**Polar metabolites in human EDTA plasma from COVID-19-negative hospital participants (C18 LC-MS, positive mode)**

EDTA plasma was collected from people recruited through a hospital COVID-19 biobank who tested negative for SARS-CoV-2 by PCR and/or antibody test. Polar metabolites were taken from the aqueous phase of a chloroform/methanol/water extraction and measured by reversed-phase UHPLC coupled to an Orbitrap mass spectrometer in positive ion mode.

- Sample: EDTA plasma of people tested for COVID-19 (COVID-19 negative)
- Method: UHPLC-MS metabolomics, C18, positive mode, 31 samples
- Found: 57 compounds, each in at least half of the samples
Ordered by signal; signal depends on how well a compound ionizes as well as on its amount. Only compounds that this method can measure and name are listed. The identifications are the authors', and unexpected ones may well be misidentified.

Metabolite,Found in
Valine,31/31
Proline,31/31
Carnitine,31/31
Tryptophan,31/31
Creatinine,31/31
Leucine,31/31
Creatine,31/31
Uric acid,31/31
Choline,31/31
Phenylalanine,31/31
Isoleucine,31/31
Alanine,31/31
Tyrosine,31/31
Glutamine,31/31
Lysine,31/31
Threonine,31/31
Methionine,31/31
Dimethylglycine,31/31
Glutamic acid,31/31
Ornithine,31/31
Indole,31/31
Histidine,31/31
Hypoxanthine,31/31
Anthranilic acid,30/31
Arginine,31/31
Serine,31/31
Citrulline,31/31
Aspartic acid,31/31
Allantoic acid,31/31
Nicotinamide,31/31
Cystine,31/31
Kynurenine,31/31
Asparagine,31/31
gamma-Glutamylglutamine,31/31
5-Hydroxyisouric acid,31/31
N-Acetylornithine,31/31
S1P,31/31
Indole-3-acetic acid,31/31
Xanthine,31/31
Indolepyruvic acid,31/31
4-Acetamidobutanoic acid,31/31
Cysteine,31/31
5-Hydroxyindoleacetic acid,31/31
Guanine,31/31
gamma-Glutamylalanine,31/31
Spermidine,31/31
S-Glutathionylcysteine,30/31
Dopamine,31/31
Sphinganine 1-phosphate,31/31
Indoxyl,31/31
gamma-Glutamyl-gamma-aminobutyric acid,31/31
Indole-3-acetaldehyde,31/31
Spermine,27/31
Allantoin,31/31
Glutathione disulfide,23/31
N-Formylkynurenine,31/31
S-Adenosylhomocysteine,17/31

Amino acids, especially the branched-chain ones, proline and tryptophan, lead the list together with carnitine, creatinine and creatine, which is typical of circulating plasma. Peak areas depend on how well each compound ionizes, so ranks across different compounds are only a rough guide to their relative concentrations.